Title: Caenorhabditis elegans CELE_F47B7.2 – Sulfhydryl oxidase

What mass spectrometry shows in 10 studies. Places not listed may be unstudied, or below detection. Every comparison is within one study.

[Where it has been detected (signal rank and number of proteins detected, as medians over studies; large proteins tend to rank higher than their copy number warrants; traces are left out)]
young adult | rank 1600 of 5200 (2 studies, 1200 to 2100)
whole animal | rank 2100 of 5500 (2 studies, 1800 to 2400)
larva | rank 1900 of 3300 (1 study)
whole organism | rank 2900 of 4100 (2 studies, 2600 to 3100)
whole body | rank 3300 of 5100 (2 studies, 3200 to 3300)

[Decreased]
whole L1 larvae of Caenorhabditis elegans lin-52(n771) mutants; UV-B (60 mJ/cm2, 6 h) vs mock treatment: 2.5-fold (n=5)
1-day-old adult Caenorhabditis elegans sek-1 mutant worms; cisplatin (300 ug/ml, 6 h) vs untreated, in sek-1 mutants: 1.3-fold (n=4)